== Ribonuclease (RNASEH2A) in Chlorocebus sabaeus ==

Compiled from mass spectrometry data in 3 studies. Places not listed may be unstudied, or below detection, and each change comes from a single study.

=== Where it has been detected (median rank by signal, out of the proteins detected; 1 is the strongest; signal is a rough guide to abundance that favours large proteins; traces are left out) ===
Vero E6 cells; #1900 of 5100 (2 studies, 1600 to 2200)
Vero E6 cells (Chlorocebus sabaeus with Severe acute respiratory syndrome coronavirus 2); #2200 of 5200 (2 studies, 2000 to 2400)
COS-7 cells; #4600 of 7900 (1 study)